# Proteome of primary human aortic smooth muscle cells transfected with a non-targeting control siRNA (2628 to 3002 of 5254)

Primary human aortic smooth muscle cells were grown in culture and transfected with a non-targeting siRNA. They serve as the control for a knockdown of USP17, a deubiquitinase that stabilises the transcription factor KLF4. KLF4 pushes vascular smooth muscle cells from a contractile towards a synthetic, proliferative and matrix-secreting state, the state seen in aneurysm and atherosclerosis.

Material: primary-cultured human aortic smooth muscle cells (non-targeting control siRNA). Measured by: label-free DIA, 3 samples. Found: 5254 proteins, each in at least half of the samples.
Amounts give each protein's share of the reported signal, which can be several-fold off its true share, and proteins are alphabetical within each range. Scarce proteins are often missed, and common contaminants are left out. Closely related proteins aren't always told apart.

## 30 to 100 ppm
gene name	name
AAK1	AP2-associated protein kinase 1
AASDHPPT	L-aminoadipate-semialdehyde dehydrogenase-phosphopantetheinyl transferase
ABI2	Abl interactor 2
ACBD6	Acyl-CoA-binding domain-containing protein 6
ACSF3	Malonate--CoA ligase ACSF3, mitochondrial
ACSS2	Acetyl-coenzyme A synthetase, cytoplasmic
ADGRL4	Adhesion G protein-coupled receptor L4
AGO2	Protein argonaute-2
AKT1	RAC-alpha serine/threonine-protein kinase
ALAD	Delta-aminolevulinic acid dehydratase
ALDH16A1	Aldehyde dehydrogenase family 16 member A1
ALDOC	Fructose-bisphosphate aldolase C
ANAPC1	Anaphase-promoting complex subunit 1
ANK2	Ankyrin-2
ANKZF1	tRNA endonuclease ANKZF1
ARHGAP24	Rho GTPase-activating protein 24
ARMT1	Damage-control phosphatase ARMT1
ASDURF	ASNSD1 upstream open reading frame protein
ATP6AP1	V-type proton ATPase subunit S1
ATP6V0A1	V-type proton ATPase 116 kDa subunit a 1
ATP6V1E2	V-type proton ATPase subunit E 2
ATP6V1H	V-type proton ATPase subunit H
ATRX	Transcriptional regulator ATRX
AUP1	Lipid droplet-regulating VLDL assembly factor AUP1
B3GAT3	Galactosylgalactosylxylosylprotein 3-beta-glucuronosyltransferase 3
BABAM1	BRISC and BRCA1-A complex member 1
BAIAP2	BAR/IMD domain-containing adapter protein 2
BAZ1B	Tyrosine-protein kinase BAZ1B
BCAR1	Breast cancer anti-estrogen resistance protein 1
BCL7C	B-cell CLL/lymphoma 7 protein family member C
BCR	Breakpoint cluster region protein
BID	BH3-interacting domain death agonist
BOP1	Ribosome biogenesis protein BOP1
BRD4	Bromodomain-containing protein 4
BRIX1	Ribosome biogenesis protein BRX1 homolog
BRK1	Protein BRICK1
BSDC1	BSD domain-containing protein 1
C11orf98	Uncharacterized protein C11orf98
CAB39	Calcium-binding protein 39
CARM1	Histone-arginine methyltransferase CARM1
CASP10	Caspase-10
CCDC86	Coiled-coil domain-containing protein 86
CCDC88A	Girdin
CCND1	G1/S-specific cyclin-D1
CDC123	Translation initiation factor eIF2 assembly protein
CDC16	Cell division cycle protein 16 homolog
CDC42BPA	Serine/threonine-protein kinase MRCK alpha
CDIPT	CDP-diacylglycerol--inositol 3-phosphatidyltransferase
CEBPZ	CCAAT/enhancer-binding protein zeta
CEP170P1	Cep170-like protein
CERS2	Ceramide synthase 2
CFH	Complement factor H
CHAMP1	Chromosome alignment-maintaining phosphoprotein 1
CHMP2B	Charged multivesicular body protein 2b
CHTOP	Chromatin target of PRMT1 protein
CISD2	CDGSH iron-sulfur domain-containing protein 2
CIT	Citron Rho-interacting kinase
CLMP	CXADR-like membrane protein
CLPX	ATP-dependent clpX-like chaperone, mitochondrial
CMBL	Carboxymethylenebutenolidase homolog
CNOT1	CCR4-NOT transcription complex subunit 1
CNOT9	CCR4-NOT transcription complex subunit 9
CNPY3	Protein canopy homolog 3
COG1	Conserved oligomeric Golgi complex subunit 1
COPS5	COP9 signalosome complex subunit 5
CRABP2	Cellular retinoic acid-binding protein 2
CSNK2A2	Casein kinase II subunit alpha'
CTBP1	C-terminal-binding protein 1
CTPS2	CTP synthase 2
CWC22	Pre-mRNA-splicing factor CWC22 homolog
CYB5R1	NADH-cytochrome b5 reductase 1
DBT	Lipoamide acyltransferase component of branched-chain alpha-keto acid dehydrogenase complex, mitochondrial
DCBLD2	Discoidin, CUB and LCCL domain-containing protein 2
DCTN4	Dynactin subunit 4
DCTN5	Dynactin subunit 5
DDX10	Probable ATP-dependent RNA helicase DDX10
DDX18	ATP-dependent RNA helicase DDX18
DDX20	Probable ATP-dependent RNA helicase DDX20
DDX54	ATP-dependent RNA helicase DDX54
DGLUCY	D-glutamate cyclase, mitochondrial
DHCR24	Delta(24)-sterol reductase
DHRS4	Dehydrogenase/reductase SDR family member 4
DHRS9	Dehydrogenase/reductase SDR family member 9
DHX29	ATP-dependent RNA helicase DHX29
DIS3	Exosome complex exonuclease RRP44
DKK3	Dickkopf-related protein 3
DMD	Dystrophin
DNAAF5	Dynein axonemal assembly factor 5
DNMT1	DNA (cytosine-5)-methyltransferase 1
DOCK5	Dedicator of cytokinesis protein 5
DPP7	Dipeptidyl peptidase 2
DPP9	Dipeptidyl peptidase 9
DRG1	Developmentally-regulated GTP-binding protein 1
DRG2	Developmentally-regulated GTP-binding protein 2
DVL1	Segment polarity protein dishevelled homolog DVL-1
E2F4	Transcription factor E2F4
ECI2	Enoyl-CoA delta isomerase 2
EDEM3	ER degradation-enhancing alpha-mannosidase-like protein 3
EHBP1L1	EH domain-binding protein 1-like protein 1
EIF2AK4	eIF-2-alpha kinase GCN2
EIF2B5	Translation initiation factor eIF2B subunit epsilon
ELAC2	Zinc phosphodiesterase ELAC protein 2
ELP1	Elongator complex protein 1
EML4	Echinoderm microtubule-associated protein-like 4
EPHA2	Ephrin type-A receptor 2
ERCC5	DNA excision repair protein ERCC-5
ERCC6	Chimeric ERCC6-PGBD3 protein
ERH	Enhancer of rudimentary homolog
EXOC4	Exocyst complex component 4
EXOC8	Exocyst complex component 8
EXOSC1	Exosome complex component CSL4
EXOSC10	Exosome complex component 10
EXOSC7	Exosome complex component RRP42
FADS2	Acyl-CoA 6-desaturase
FAM114A2	Protein FAM114A2
FAM136A	Protein FAM136A
FAM83H	Protein FAM83H
FBLN5	Fibulin-5
FBN2	Fibrillin-2
FBXL18	F-box/LRR-repeat protein 18
FCHO2	F-BAR domain only protein 2
FGF2	Fibroblast growth factor 2
FKBP15	FK506-binding protein 15
FMR1	Fragile X messenger ribonucleoprotein 1
FNBP1L	Formin-binding protein 1-like
FTH1	Ferritin heavy chain
FZD6	Frizzled-6
GALE	UDP-glucose 4-epimerase
GALNT13	Polypeptide N-acetylgalactosaminyltransferase 13
GBP1	Guanylate-binding protein 1
GGA1	ADP-ribosylation factor-binding protein GGA1
GLRX5	Glutaredoxin-related protein 5, mitochondrial
GNL2	Nucleolar GTP-binding protein 2
GOLPH3	Golgi phosphoprotein 3
GOT2	Aspartate aminotransferase, mitochondrial
GPAA1	GPI-anchor transamidase component GPAA1
GPATCH11	G patch domain-containing protein 11
GPATCH8	G patch domain-containing protein 8
GPN1	GPN-loop GTPase 1
GRIPAP1	GRIP1-associated protein 1
GRWD1	Glutamate-rich WD repeat-containing protein 1
GSTM1	Glutathione S-transferase Mu 1
GTF2IRD2	General transcription factor II-I repeat domain-containing protein 2A
GYG1	Glycogenin-1
HCCS	Holocytochrome c-type synthase
HIRIP3	HIRA-interacting protein 3
HKDC1	Hexokinase HKDC1
HMGCS1	Hydroxymethylglutaryl-CoA synthase, cytoplasmic
HMOX2	Heme oxygenase 2
HRAS	GTPase HRas
HSPA1L	Heat shock 70 kDa protein 1-like
HSPA4L	Heat shock 70 kDa protein 4L
HSPBP1	Hsp70-binding protein 1
IDH3B	Isocitrate dehydrogenase [NAD] subunit beta, mitochondrial
INTS1	Integrator complex subunit 1
INTS13	Integrator complex subunit 13
IRF2BP2	Interferon regulatory factor 2-binding protein 2
IRF2BPL	Probable E3 ubiquitin-protein ligase IRF2BPL
IRF3	Interferon regulatory factor 3
IRS2	Insulin receptor substrate 2
ISOC2	Isochorismatase domain-containing protein 2
ITSN2	Intersectin-2
IVD	Isovaleryl-CoA dehydrogenase, mitochondrial
KLC4	Kinesin light chain 4
LACTB	Serine beta-lactamase-like protein LACTB, mitochondrial
LAS1L	Ribosomal biogenesis protein LAS1L
LDLR	Low-density lipoprotein receptor
LIMCH1	LIM and calponin homology domains-containing protein 1
LIMS3	LIM and senescent cell antigen-like-containing domain protein 3
LPCAT1	Lysophosphatidylcholine acyltransferase 1
LRCH3	DISP complex protein LRCH3
LSM2	U6 snRNA-associated Sm-like protein LSm2
LTBP1	Latent-transforming growth factor beta-binding protein 1
MAP7D3	MAP7 domain-containing protein 3
MAPK8IP3	C-Jun-amino-terminal kinase-interacting protein 3
MARCHF5	E3 ubiquitin-protein ligase MARCHF5
MAST2	Microtubule-associated serine/threonine-protein kinase 2
MBD1	Methyl-CpG-binding domain protein 1
MBNL2	Muscleblind-like protein 2
MCC	Colorectal mutant cancer protein
MCL1	Induced myeloid leukemia cell differentiation protein Mcl-1
MCU	Calcium uniporter protein, mitochondrial
MDC1	Mediator of DNA damage checkpoint protein 1
METAP1	Methionine aminopeptidase 1
MPST	3-mercaptopyruvate sulfurtransferase
MRE11	Double-strand break repair protein MRE11
MRPL18	Large ribosomal subunit protein uL18m
MRPL19	Large ribosomal subunit protein bL19m
MRPL28	Large ribosomal subunit protein bL28m
MRPL4	Large ribosomal subunit protein uL4m
MRPL53	Large ribosomal subunit protein mL53
MRPS18B	Small ribosomal subunit protein mS40
MRPS23	Small ribosomal subunit protein mS23
MRPS27	Small ribosomal subunit protein mS27
MRPS28	Small ribosomal subunit protein bS1m
MRPS34	Small ribosomal subunit protein mS34
MT-ATP8	ATP synthase F(0) complex subunit 8
MT2A	Metallothionein-2
MYBBP1A	Myb-binding protein 1A
NAA25	N-alpha-acetyltransferase 25, NatB auxiliary subunit
NAGA	Alpha-N-acetylgalactosaminidase
NCDN	Neurochondrin
NCOA5	Nuclear receptor coactivator 5
NDUFS7	NADH dehydrogenase [ubiquinone] iron-sulfur protein 7, mitochondrial
NECTIN2	Nectin-2
NFIA	Nuclear factor 1 A-type
NFKBIB	NF-kappa-B inhibitor beta
NIT2	Omega-amidase NIT2
NKRF	NF-kappa-B-repressing factor
NLE1	Notchless protein homolog 1
NME4	Nucleoside diphosphate kinase, mitochondrial
NOP56	Nucleolar protein 56
NOTCH2	Neurogenic locus notch homolog protein 2
NPLOC4	Nuclear protein localization protein 4 homolog
NRDC	Nardilysin
OSTF1	Osteoclast-stimulating factor 1
OTUD6B	Deubiquitinase OTUD6B
OTUD7B	OTU domain-containing protein 7B
OTULIN	Ubiquitin thioesterase otulin
P4HTM	Transmembrane prolyl 4-hydroxylase
PBRM1	Protein polybromo-1
PCDH10	Protocadherin-10
PDGFRB	Platelet-derived growth factor receptor beta
PDPR	Pyruvate dehydrogenase phosphatase regulatory subunit, mitochondrial
PDXP	Chronophin
PES1	Pescadillo homolog
PHC2	Polyhomeotic-like protein 2
PHF2	Lysine-specific demethylase PHF2
PHF3	PHD finger protein 3
PIK3C2A	Phosphatidylinositol 4-phosphate 3-kinase C2 domain-containing subunit alpha
PIP4K2A	Phosphatidylinositol 5-phosphate 4-kinase type-2 alpha
PIP4K2B	Phosphatidylinositol 5-phosphate 4-kinase type-2 beta
PLA2G15	Lysosomal phospholipase A and acyltransferase
PLAT	Tissue-type plasminogen activator
PLD3	5'-3' exonuclease PLD3
PLXNA2	Plexin-A2
PLXNB2	Plexin-B2
POLR2B	DNA-directed RNA polymerase II subunit RPB2
POMGNT1	Protein O-linked-mannose beta-1,2-N-acetylglucosaminyltransferase 1
POR	NADPH--cytochrome P450 reductase
POSTN	Periostin
PPAT	Amidophosphoribosyltransferase
PPFIA2	Liprin-alpha-2
PPFIA4	Liprin-alpha-4
PPP1R14A	Protein phosphatase 1 regulatory subunit 14A
PPP3CB	Serine/threonine-protein phosphatase 2B catalytic subunit beta isoform
PPP4R1	Serine/threonine-protein phosphatase 4 regulatory subunit 1
PPP6C	Serine/threonine-protein phosphatase 6 catalytic subunit
PRKCB	Protein kinase C beta type
PRMT3	Protein arginine N-methyltransferase 3
PRPF31	U4/U6 small nuclear ribonucleoprotein Prp31
PRPF38A	Pre-mRNA-splicing factor 38A
PSME4	Proteasome activator complex subunit 4
PTCD3	Small ribosomal subunit protein mS39
PTDSS1	Phosphatidylserine synthase 1
PTGIS	Prostacyclin synthase
PTK7	Inactive tyrosine-protein kinase 7
PTP4A1	Protein tyrosine phosphatase type IVA 1
PTP4A2	Protein tyrosine phosphatase type IVA 2
PTPN14	Tyrosine-protein phosphatase non-receptor type 14
PTPRA	Receptor-type tyrosine-protein phosphatase alpha
PWP2	Periodic tryptophan protein 2 homolog
PXDN	Peroxidasin homolog
PYCARD	Apoptosis-associated speck-like protein containing a CARD
PYROXD2	Pyridine nucleotide-disulfide oxidoreductase domain-containing protein 2
QPCTL	Glutaminyl-peptide cyclotransferase-like protein
QTRT1	Queuine tRNA-ribosyltransferase catalytic subunit 1
RAB33B	Ras-related protein Rab-33B
RAB3GAP1	Rab3 GTPase-activating protein catalytic subunit
RAB8A	Ras-related protein Rab-8A
RANBP3	Ran-binding protein 3
RAP2B	Ras-related protein Rap-2b
RASA1	Ras GTPase-activating protein 1
RBM10	RNA-binding protein 10
RBM28	RNA-binding protein 28
REPS1	RalBP1-associated Eps domain-containing protein 1
RHOT1	Mitochondrial Rho GTPase 1
RNASET2	Ribonuclease T2
ROBO1	Roundabout homolog 1
RPP25L	Ribonuclease P protein subunit p25-like protein
RPS6KB1	Ribosomal protein S6 kinase beta-1
RTCA	RNA 3'-terminal phosphate cyclase
RTF1	RNA polymerase-associated protein RTF1 homolog
RWDD4	RWD domain-containing protein 4
SACM1L	Phosphatidylinositol-3-phosphatase SAC1
SACS	Sacsin
SAFB2	Scaffold attachment factor B2
SASH1	SAM and SH3 domain-containing protein 1
SCFD1	Sec1 family domain-containing protein 1
SEC62	Translocation protein SEC62
SEPHS1	Selenide, water dikinase 1
SEPTIN3	Neuronal-specific septin-3
SH3D19	SH3 domain-containing protein 19
SHPK	Sedoheptulokinase
SLC20A1	Sodium-dependent phosphate transporter 1
SLC35B2	Adenosine 3'-phospho 5'-phosphosulfate transporter 1
SLFN5	Schlafen family member 5
SLX9	Ribosome biogenesis protein SLX9 homolog
SMARCC1	SWI/SNF complex subunit SMARCC1
SMARCD1	SWI/SNF-related matrix-associated actin-dependent regulator of chromatin subfamily D member 1
SMC4	Structural maintenance of chromosomes protein 4
SMN1	Survival motor neuron protein
SMNDC1	Survival of motor neuron-related-splicing factor 30
SNAPIN	SNARE-associated protein Snapin
STARD13	StAR-related lipid transfer protein 13
STAT2	Signal transducer and activator of transcription 2
STAT3	Signal transducer and activator of transcription 3
STBD1	Starch-binding domain-containing protein 1
STOM	Stomatin
STRN4	Striatin-4
STX18	Syntaxin-18
SUCLA2	Succinate--CoA ligase [ADP-forming] subunit beta, mitochondrial
SUGP1	SURP and G-patch domain-containing protein 1
SUMF1	Formylglycine-generating enzyme
SUMO1	Small ubiquitin-related modifier 1
SURF6	Surfeit locus protein 6
TAB1	TGF-beta-activated kinase 1 and MAP3K7-binding protein 1
TARBP2	RISC-loading complex subunit TARBP2
TBC1D20	TBC1 domain family member 20
TBC1D5	TBC1 domain family member 5
TCP11L1	T-complex protein 11-like protein 1
TGFB1	Transforming growth factor beta-1 proprotein
THUMPD3	tRNA (guanine(6)-N(2))-methyltransferase THUMP3
THY1	Thy-1 membrane glycoprotein
TIMP2	Metalloproteinase inhibitor 2
TKFC	Triokinase/FMN cyclase
TMCO1	Calcium load-activated calcium channel
TMED1	Transmembrane emp24 domain-containing protein 1
TMED2	Transmembrane emp24 domain-containing protein 2
TMEM263	Transmembrane protein 263
TMOD1	Tropomodulin-1
TNIK	TRAF2 and NCK-interacting protein kinase
TNS2	Tensin-2
TOMM5	Mitochondrial import receptor subunit TOM5 homolog
TOP2A	DNA topoisomerase 2-alpha
TOP2B	DNA topoisomerase 2-beta
TOR2A	Torsin-2A
TOX4	TOX high mobility group box family member 4
TRAPPC11	Trafficking protein particle complex subunit 11
TRDMT1	tRNA (cytosine(38)-C(5))-methyltransferase
TRIM21	E3 ubiquitin-protein ligase TRIM21
TRIM56	E3 ubiquitin-protein ligase TRIM56
TRIP12	E3 ubiquitin-protein ligase TRIP12
TRMT1	tRNA (guanine(26)-N(2))-dimethyltransferase
TSC22D1	TSC22 domain family protein 1
TSPYL5	Testis-specific Y-encoded-like protein 5
TTC4	Tetratricopeptide repeat protein 4
TUBGCP5	Gamma-tubulin complex component 5
UBA6	Ubiquitin-like modifier-activating enzyme 6
UBAP1	Ubiquitin-associated protein 1
UBE3C	Ubiquitin-protein ligase E3C
UBL7	Ubiquitin-like protein 7
UBR1	E3 ubiquitin-protein ligase UBR1
UCHL5	Ubiquitin carboxyl-terminal hydrolase isozyme L5
UFL1	E3 UFM1-protein ligase 1
USP4	Ubiquitin carboxyl-terminal hydrolase 4
UTP14C	U3 small nucleolar RNA-associated protein 14 homolog C
VAPB	Vesicle-associated membrane protein-associated protein B/C
VPS16	Vacuolar protein sorting-associated protein 16 homolog
VPS26C	Vacuolar protein sorting-associated protein 26C
VPS45	Vacuolar protein sorting-associated protein 45
WASHC4	WASH complex subunit 4
WDR20	WD repeat-containing protein 20
WDR5	WD repeat-containing protein 5
WDR82	WD repeat-containing protein 82
XPO7	Exportin-7
YKT6	Synaptobrevin homolog YKT6
ZC3H14	Zinc finger CCCH domain-containing protein 14
ZC3H7A	Zinc finger CCCH domain-containing protein 7A
ZC3H7B	Zinc finger CCCH domain-containing protein 7B
ZNF330	Zinc finger protein 330
ZNF622	Cytoplasmic 60S subunit biogenesis factor ZNF622
ZNF638	Zinc finger protein 638
ZRANB2	Zinc finger Ran-binding domain-containing protein 2
ZW10	Centromere/kinetochore protein zw10 homolog